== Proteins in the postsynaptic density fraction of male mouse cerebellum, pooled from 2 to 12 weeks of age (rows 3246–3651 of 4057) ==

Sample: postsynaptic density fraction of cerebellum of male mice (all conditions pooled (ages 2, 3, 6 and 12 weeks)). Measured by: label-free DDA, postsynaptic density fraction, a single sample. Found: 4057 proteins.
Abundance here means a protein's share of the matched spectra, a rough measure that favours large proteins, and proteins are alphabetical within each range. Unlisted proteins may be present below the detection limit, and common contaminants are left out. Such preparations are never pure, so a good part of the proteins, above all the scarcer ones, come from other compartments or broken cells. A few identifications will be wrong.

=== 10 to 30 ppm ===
103484305, lamina-associated polypeptide 1B
1039738167, Kv channel-interacting protein 1 isoform X1
1039741611, extended synaptotagmin-2 isoform X2
1039745378, voltage-dependent L-type calcium channel subunit alpha-1D isoform X2
1039748067, regulating synaptic membrane exocytosis protein 2 isoform X34
1039748751, rap guanine nucleotide exchange factor 3 isoform X1
1039749138, histone-lysine N-methyltransferase 2D isoform X1
1039754011, target of rapamycin complex subunit LST8 isoform X1
1039757682, actin filament-associated protein 1-like 2 isoform X2
1039758701, cadherin-22 isoform X1
1039764113, tumor protein D52 isoform X4
1039774652, DENN domain-containing protein 2A isoform X1
1039777018, amyloid-like protein 1 isoform X1
1039778844, mitogen-activated protein kinase kinase kinase 10 isoform X1
1039779406, transforming acidic coiled-coil-containing protein 2 isoform X2
1039788865, rho guanine nucleotide exchange factor 10 isoform X3
1039798025, sorting nexin-12 isoform X1
1041215413, melanoma inhibitory activity protein 2 isoform 1 precursor
10566953, l-gicerin/MUC18
109150414, peroxisome biogenesis factor 10
10946722, cell differentiation protein RCD1 homolog
10946902, sphingomyelin phosphodiesterase 3
109730195, Fam171b protein
110002503, Dispatched homolog 2 (Drosophila)
110224447, thioredoxin reductase 1, cytoplasmic isoform 1
110625730, transmembrane protein 256 precursor
110626003, COMM domain-containing protein 2
110626050, acyl-coenzyme A thioesterase THEM4
111955212, phospholipase DDHD1 isoform 3
112734836, NEDD4-like E3 ubiquitin-protein ligase WWP1 isoform 1
114794442, Chain A, Crystal Structure Of Protein From Mouse Mm.236127
115270981, coiled-coil domain-containing protein 69
116174786, rho GTPase-activating protein 10
116812904, metabotropic glutamate receptor 8 isoform 1 precursor
117320548, tyrosine-protein phosphatase non-receptor type 4
117647236, KH domain-containing, RNA-binding, signal transduction-associated protein 3
118150658, protein NDRG1
11935177, heparin/heparan sulfate:glucuronic acid C5 epimerase
120300936, glycine receptor subunit alpha-3
12044280, krev interaction trapped 1
12275878, tripartite motif protein TRIM26 alpha
122937361, guanine nucleotide-binding protein-like 1
124021003, RNA-binding protein 26
124301201, NF-X1-type zinc finger protein NFXL1
124377995, phospholipid phosphatase 4
124486841, regulation of nuclear pre-mRNA domain-containing protein 2
124486895, 6-phosphogluconate dehydrogenase, decarboxylating
124487139, filamin-C isoform 1
124487221, atherin
12805177, Protoporphyrinogen oxidase
12832384, unnamed protein product
12833438, unnamed protein product
12833923, unnamed protein product
12834476, unnamed protein product
12836298, unnamed protein product
12836323, unnamed protein product
12837572, unnamed protein product
12839441, unnamed protein product
12844927, unnamed protein product
12845102, unnamed protein product
12845923, unnamed protein product
12846542, unnamed protein product
12849530, unnamed protein product
12851222, unnamed protein product
12851714, unnamed protein product
12856865, unnamed protein product
12858607, unnamed protein product
12963537, spliceosome-associated protein CWC15 homolog
12963653, peptidyl-prolyl cis-trans isomerase NIMA-interacting 1
12963867, N-terminal kinase-like protein
130505929, inward rectifier potassium channel 16
13124572, Sorting nexin-1
13277354, UBX domain-containing protein 6
13277394, grpE protein homolog 1, mitochondrial precursor
13384758, adaptin ear-binding coat-associated protein 2
13384964, histone chaperone ASF1A
13385436, reactive oxygen species modulator 1
13385484, ATP synthase subunit epsilon, mitochondrial
13385500, mitochondrial import receptor subunit TOM34 isoform b
13386442, charged multivesicular body protein 5
134032030, elongator complex protein 2
13488601, type II hair keratin
1363258, transcription factor MEF2D isoform 1a - mouse
13841, unnamed protein product
13905236, Propionyl-Coenzyme A carboxylase, alpha polypeptide
13938017, Aqp1 protein
14211572, conserved ERA-like GTPase
14318719, FERM, RhoGEF and pleckstrin domain protein 2
14549186, zinc finger protein 219
146134400, ATP-binding cassette sub-family A member 5
146325834, Collagen alpha-1(XII) chain
146386539, Chain A, Crystal Structure Of Mouse Rab27b Bound To Gdp In Monoclinic Space Group
148664930, G1 to S phase transition 1, isoform CRA_b, partial
148665529, IQ calmodulin-binding motif containing 1, isoform CRA_f, partial
148665718, activated leukocyte cell adhesion molecule
148666370, mCG125314, isoform CRA_b, partial
148666674, Stam binding protein, isoform CRA_c, partial
148667957, autophagy-related 9A (yeast), isoform CRA_a
148668659, X-ray repair complementing defective repair in Chinese hamster cells 4, isoform CRA_a
148670458, mCG2330, isoform CRA_a
148670756, solute carrier family 8 (sodium/calcium exchanger), member 3, isoform CRA_b, partial
148670916, acylphosphatase 1, erythrocyte (common) type, isoform CRA_c, partial
148671203, nucleoporin like 2, isoform CRA_d
148672025, mitogen activated protein kinase kinase kinase 12, isoform CRA_b, partial
148674567, spermatogenesis associated 2, partial
148675286, mCG19967, isoform CRA_a
148675404, RIKEN cDNA 2310003C23, isoform CRA_b, partial
148676419, bromodomain containing 3, isoform CRA_b, partial
148677878, mCG6024, isoform CRA_c
148678855, hypothetical protein 6030458H05
148680682, nucleoporin 88, isoform CRA_d, partial
148681085, potassium channel tetramerisation domain containing 3, isoform CRA_b, partial
148682587, mitochondrial ribosomal protein L30, isoform CRA_b, partial
148683071, cell division cycle 2-like 1, isoform CRA_b, partial
148683513, electron transferring flavoprotein, dehydrogenase, isoform CRA_a, partial
148683752, peroxisomal biogenesis factor 12, isoform CRA_b, partial
148684484, phosphoglucomutase 2-like 1, isoform CRA_d
148685766, acyl-Coenzyme A dehydrogenase, short/branched chain, isoform CRA_a, partial
148686108, EPS8-like 2, isoform CRA_d, partial
148686768, cytochrome P450, family 46, subfamily a, polypeptide 1, isoform CRA_a, partial
148687661, vacuolar protein sorting 37B (yeast), isoform CRA_a, partial
148688430, armadillo repeat containing, X-linked 1, isoform CRA_a, partial
148688988, carbohydrate sulfotransferase 2
148689452, ZNUAK family, SNF1-like kinase, 1, partial
148689762
148690106, mCG17323, partial
148690466, mCG17660, isoform CRA_b, partial
148690913, nucleobindin 1, isoform CRA_a, partial
148691044, abhydrolase domain containing 3, partial
148691059, THO complex 1, isoform CRA_d
148692189, sterile alpha motif domain containing 4B, isoform CRA_a, partial
148692589, mCG17022, isoform CRA_a
148692939, wings apart-like homolog (Drosophila), isoform CRA_a, partial
148693007, mCG121542, partial
148693035, centrosomal protein 57, isoform CRA_d, partial
148693469, fasciculation and elongation protein zeta 1 (zygin I)
148693919, high mobility group 20A, isoform CRA_b, partial
148694283, cingulin-like 1, isoform CRA_a
148696019, NADH dehydrogenase (ubiquinone) 1 alpha subcomplex, assembly factor 1, isoform CRA_a
148696074, tau tubulin kinase 2, isoform CRA_c, partial
148696693, mCG14817, isoform CRA_d, partial
148696823, GATA zinc finger domain containing 2A, isoform CRA_a, partial
148697420
148698933, phosphoglucomutase 2
148698991, phospholipase A2, activating protein, isoform CRA_c, partial
148699535, mCG12127, isoform CRA_c
148699776, ilvB (bacterial acetolactate synthase)-like, isoform CRA_a
148699794, 1-acylglycerol-3-phosphate O-acyltransferase 3, isoform CRA_b, partial
148702018, porcupine homolog (Drosophila), isoform CRA_b, partial
148702331, mCG3218, isoform CRA_b, partial
148702333, DEAD (Asp-Glu-Ala-Asp) box polypeptide 42, isoform CRA_b, partial
148702533
148702755, mCG142721, isoform CRA_a
148703062, actin-like 6A, isoform CRA_d
148703787
148704648, mitogen-activated protein kinase kinase kinase kinase 5, isoform CRA_c, partial
148704701, FK506 binding protein 3, isoform CRA_a, partial
148705785, replication factor C 1, isoform CRA_a, partial
148705960, centrosomal protein 135, isoform CRA_b
148707840, coiled-coil domain containing 93, isoform CRA_b, partial
148709892, aldehyde dehydrogenase 18 family, member A1, isoform CRA_b, partial
148710185, LIM and senescent cell antigen-like domains 1, isoform CRA_b
148710216, HIV TAT specific factor 1, isoform CRA_b, partial
148747177, ras-related protein Rab-22A
14919420, T-cell, immune regulator 1, ATPase, H+ transporting, lysosomal V0 protein A3
15126561, NOP16 nucleolar protein homolog (yeast)
15277553, Serpina1b protein
153792001, ran-specific GTPase-activating protein
15617203, chloride intracellular channel protein 1
156231075, brefeldin A-inhibited guanine nucleotide-exchange protein 1
15743556, sprouty-related, EVH1 domain-containing protein 2
157909799, histone-binding protein RBBP7
158749553, splicing factor 3A subunit 2
160333753, KN motif and ankyrin repeat domain-containing protein 2
160333783, intracellular hyaluronan-binding protein 4
1617402, vasodilator-stimulated phosphoprotein
162135971, coiled-coil domain-containing protein 6
16551146
1655637
165932373, collectin-12
166795276, solute carrier family 25 member 53 isoform 2
16716449, 39S ribosomal protein L34, mitochondrial
16716597, estradiol 17-beta-dehydrogenase 11 precursor
170650655, volume-regulated anion channel subunit LRRC8D
17066601, peroxisomal acyl-CoA thioesterase 2
171184402, ras-related protein Rab-4A
172072615, N-alpha-acetyltransferase 35, NatC auxiliary subunit
17505206, 28S ribosomal protein S18a, mitochondrial precursor
17529977, p21-activated protein kinase-interacting protein 1
18256022, Signal recognition particle receptor ('docking protein')
187608416, tyrosine-protein phosphatase non-receptor type 2 isoform b
188219535, probable tubulin polyglutamylase TTLL1
188219585, cGMP-dependent protein kinase 2
192988345, Chain B, Mp1-P14 Scaffolding Complex
19343738, Achalasia, adrenocortical insufficiency, alacrimia
19526956, ER membrane protein complex subunit 7 precursor
19527036, SH3 domain-binding protein 4
197333876, versican core protein isoform 2 precursor
198278501, pre-mRNA-processing factor 17
20149726, phosphatidate cytidylyltransferase 2 isoform a
20379605, Plcl2 protein
210148097, long glucocorticoid-induced leucine zipper protein
21312052, protein chibby homolog 1
21312550, solute carrier family 25 member 35
21313224, COMM domain-containing protein 9
21313590, mammalian retrotransposon derived 8b
2137622, p96 protein - mouse
21450053, protein FAM49B
21450269, spartin isoform a
21489969, ubiquitin carboxyl-terminal hydrolase 15 isoform 1
21619335, Nuclear VCP-like
219518723, Ankyrin repeat and FYVE domain containing 1
219519541, Sntb2 protein
219521394, Nat12 protein
22203753, inorganic pyrophosphatase 2, mitochondrial isoform 1 precursor
224809384, MKI67 FHA domain-interacting nucleolar phosphoprotein
224967109, Golgi reassembly-stacking protein 2
225543388, GTP-binding protein 2 isoform 1
225579045, NADP-dependent malic enzyme, mitochondrial
226430, SRP protein 54kD
226958306, stromal cell-derived factor 2 precursor
226958474, plexin-B2 precursor
227330571, transmembrane protein 59 precursor
22775307, anion exchanger SLC26A6a
22779893, coiled-coil domain-containing protein 137
231570586, zinc finger CCCH domain-containing protein 14 isoform a
23271646, Bleomycin hydrolase
2331299, protein-tyrosine phosphatase
23346561, RNA cytidine acetyltransferase
2347180, putative histone deacetylase
237858757, small VCP/p97-interacting protein
242247093, tau-tubulin kinase 1
24418913, enhancer of mRNA-decapping protein 3
254281282, anaphase-promoting complex subunit 7
254939710, tripartite motif-containing protein 67
255308881, serine/threonine-protein phosphatase 1 regulatory subunit 10
257196183, poly(U)-binding-splicing factor PUF60 isoform a
26006113, mKIAA0202 protein
26325944, unnamed protein product
26328345, unnamed protein product
26328395, unnamed protein product
26353306, unnamed protein product
26354542, unnamed protein product
27369539, ras-related protein Rap-2c precursor
27501448, eukaryotic translation initiation factor 6
27754031, sorting nexin-6
27804319, zinc finger protein with KRAB and SCAN domains 1 isoform 1
28202007, methionine aminopeptidase 1
285402659, ribonuclease inhibitor isoform b
28972093, mKIAA0204 protein
28972251, mKIAA0493 protein
28972283, mKIAA0572 protein
28972431, mKIAA0844 protein
28972634, mKIAA1116 protein
291219869, RNA-binding protein Nova-2
29126243, UPF0705 protein C11orf49 homolog isoform 2
29144934, Cnot2 protein, partial
30387632, cell division cycle protein 23 homolog
30425092, lipoma HMGIC fusion partner precursor
30425288, protein ELFN1 precursor
304307781, serine/threonine-protein kinase PAK 3 isoform A
30519931, receptor expression-enhancing protein 1
30725710, transmembrane and coiled-coil domains protein 2 isoform 1
30794378, exosome complex component MTR3
308081845, FGFR1 oncogene partner isoform 1
308210768, electrogenic sodium bicarbonate cotransporter 1 isoform c
31088872, ATP-dependent RNA helicase SUPV3L1, mitochondrial precursor
31542606, elastin precursor
31559926, zinc-binding alcohol dehydrogenase domain-containing protein 2
31559983, choline/ethanolaminephosphotransferase 1 isoform 1
31560394, A-kinase anchor protein 8
31560497, phosphatidylserine synthase 2
31981269, glutaredoxin-3
31981560, stromal membrane-associated protein 2
31981577, prefoldin subunit 2
31981859, NEDD4-binding protein 3
31982764, large neutral amino acids transporter small subunit 1
32469497, chromosome alignment-maintaining phosphoprotein 1
33468929, vesicle-associated membrane protein 7 isoform 1
33469043, nicalin precursor
341940997, Histone-lysine N-methyltransferase 2A
34328057, ubiquitin carboxyl-terminal hydrolase 12
34328108, collagen alpha-1(I) chain preproprotein
34328236, ubiquilin-2
347582617, protein S100-A13
358439544, MICOS complex subunit Mic60 isoform 5
359465599, acidic fibroblast growth factor intracellular-binding protein isoform 1
37359730, mKIAA0011 protein
37359796, mKIAA0152 protein
37359970, mKIAA0468 protein
37360162, mKIAA0966 protein
37360566, mKIAA1830 protein
3955096, vacuolar adenosine triphosphatase subunit Ac116
4009338
403493, glycinamide ribonucleotide synthetase
46402175, lysophospholipid acyltransferase LPCAT4
46559410, dixin isoform 1
46575910, gap junction gamma-3 protein
47847382, mFLJ00022 protein
48976076, centrosomal protein of 78 kDa
50229, C1q C chain
50510347, mKIAA0066 protein
50511067, mKIAA1715 protein
51247921, Chain A, Crystal Structure Of The P14MP1 COMPLEX AT 2.15 A Resolution
529280791, Chain A, Murine Epidermal Fatty Acid-binding Protein (fabp5) In Complex With The Endocannabinoid Anandamide
55770848, rho GTPase-activating protein 31
560699, gibbon ape leukemia virus receptor
568910921, rab GTPase-activating protein 1-like isoform X1
568913226, surfeit locus protein 1 isoform X1
568920613, inositol monophosphatase 1 isoform X1
568923259, synaptotagmin-6 isoform X1
568926814, FSD1-like protein isoform X1
568926879, protein FAM166B isoform X4
568929278, ubiquitin carboxyl-terminal hydrolase 24 isoform X1
568931656, espin isoform X2
568934166, cytoplasmic polyadenylation element-binding protein 2 isoform X1
568936075, seizure 6-like protein isoform X1
568941407, nuclear receptor subfamily 2 group C member 2 isoform X1
568943261, intraflagellar transport protein 122 homolog isoform X1
568944558, liprin-beta-1 isoform X1
568944746, 2-oxoisovalerate dehydrogenase subunit alpha, mitochondrial isoform X1
568945162, ryanodine receptor 1 isoform X1
568946013, zinc finger CCCH domain-containing protein 4 isoform X1
568957777, zinc finger CCCH domain-containing protein 18 isoform X1
568958903, dolichyl-diphosphooligosaccharide--protein glycosyltransferase subunit STT3A isoform X1
568961347, probable E3 ubiquitin-protein ligase HERC1 isoform X1
568966906, nuclear factor 1 C-type isoform X1
568970276, SH3 and PX domain-containing protein 2B isoform X1
568972649, peripheral-type benzodiazepine receptor-associated protein 1 isoform X1
568973297, histone acetyltransferase KAT7 isoform X1
568973375, cell division cycle protein 27 homolog isoform X1
568976067, TANK-binding kinase 1-binding protein 1 isoform X1
568981372, disco-interacting protein 2 homolog C isoform X1
568982990, centrin-3 isoform X1
568983176, ras-related protein Rab-24 isoform X1
568984207, AP-3 complex subunit beta-1 isoform X1
568984431, polyadenylate-binding protein-interacting protein 1 isoform X1
568986342, serine/threonine-protein phosphatase 6 regulatory ankyrin repeat subunit A isoform X1
568986782, inter-alpha-trypsin inhibitor heavy chain H3 isoform X1
568987407, homeobox-containing protein 1 isoform X1
568988129, phospholipid-transporting ATPase IB isoform X1
568988483, protein polybromo-1 isoform X1
568992347, PHD finger protein 20-like protein 1 isoform X5
568995898, zinc finger and BTB domain-containing protein 20 isoform X1
568997544, roundabout homolog 2 isoform X1
568999221, afadin isoform X6
568999664, transmembrane protein 151B isoform X1
569000078, disks large-associated protein 1 isoform X2
569003433, semaphorin-6A isoform X1
569003823, dmX-like protein 1 isoform X1
569004646, rho GTPase-activating protein 12 isoform X1
569005222, alpha-2,8-sialyltransferase 8E isoform X1
569005285, Golli-Mbp isoform X4
569005507, pecanex-like protein 3 isoform X1
569006163, O-acetyl-ADP-ribose deacetylase MACROD1 isoform X1
569007318, steroid hormone receptor ERR1 isoform X1
569007485, vesicle transport through interaction with t-SNAREs homolog 1A isoform X1
569007563, GTP:AMP phosphotransferase AK3, mitochondrial isoform X1
569011973, oral-facial-digital syndrome 1 protein homolog isoform X1
58037395, secretory carrier-associated membrane protein 1
594542497, E3 ubiquitin-protein ligase Praja-1 isoform 3
59858559, oligodendrocyte transcription factor 1
60359932, mKIAA1157 protein
60359996, mKIAA4126 protein
60360210, mKIAA4011 protein
60360518, mKIAA4086 protein
62241019, trafficking protein particle complex subunit 11
63999319, cytosolic phospholipase A2 epsilon
65301157, transcription factor Sp3 isoform 1
6671694, chromobox protein homolog 5
6677659, dnaJ homolog subfamily C member 2
6677873, stathmin-3
6680019, glutamate--cysteine ligase regulatory subunit
6753484, collagen alpha-1(VI) chain precursor
6755360, 28S ribosomal protein S12, mitochondrial precursor
6755504, vinexin isoform a
683437518, Chain A, Crystal Structure Of The Rab9a-rutbc2 Rbd Complex
7106295, dnaJ homolog subfamily C member 1 precursor
7305121, glycogenin-1
7305439, nuclear receptor ROR-alpha isoform 1
74142409, unnamed protein product
74147820, unnamed protein product
74186248, unnamed protein product
74201613, unnamed protein product
74204169, unnamed protein product
74215288, unnamed protein product
74216969, unnamed protein product
755492405, cyclin-Y-like protein 1 isoform X1
755492792, uncharacterized protein KIAA1211-like homolog isoform X1
755509395, receptor-type tyrosine-protein phosphatase U isoform X1
755519636, zinc finger protein 536 isoform X1
755520643, apoptosis regulator BAX isoform X2
755533904, phosphatidylinositol 5-phosphate 4-kinase type-2 gamma isoform X1
755556707, proline-rich transmembrane protein 1 isoform X1
75677510, general transcription factor 3C polypeptide 3
7710068, sialidase-3
80861477, nucleus accumbens-associated protein 2 isoform 2
81877892, Dual specificity mitogen-activated protein kinase kinase 7
83921589, fragile X mental retardation syndrome-related protein 2
8394392, synaptotagmin-5
84000001, guanine nucleotide-binding protein G(olf) subunit alpha isoform 2
84490401, ralBP1-associated Eps domain-containing protein 2 isoform 1
85701660, UPF0545 protein C22orf39 homolog
887222486, protein Mpv17 isoform 3
95113638, mitogen-activated protein kinase kinase kinase 13
951272690, Chain A, Bart-like Domain Of Bartl1/ccdc104 In Complex With Arl3fl Bound To Gppnhp In P21 21 21